**RPL36 (60S ribosomal protein L36) in Equus caballus**

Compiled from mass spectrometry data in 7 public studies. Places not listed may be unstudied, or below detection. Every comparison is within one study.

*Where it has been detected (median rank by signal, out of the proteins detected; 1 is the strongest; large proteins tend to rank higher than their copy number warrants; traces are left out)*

- articular cartilage — #200 of 3000 (1 study)
- endometrium — #620 of 2000 (1 study)
- superficial digital flexor tendon — #1200 of 4600 (1 study)
- dental pulp — #570 of 880 (1 study)
- common digital extensor tendon — #1200 of 3800 (1 study)
- deep digital flexor tendon — #1400 of 3900 (1 study)
- myofibroblasts — #1400 of 3200 (1 study)
- left atrium — #1300 of 2800 (2 studies, 1100 to 1500)
- right atrium — #1400 of 3000 (1 study)
- left ventricle — #1600 of 2700 (1 study)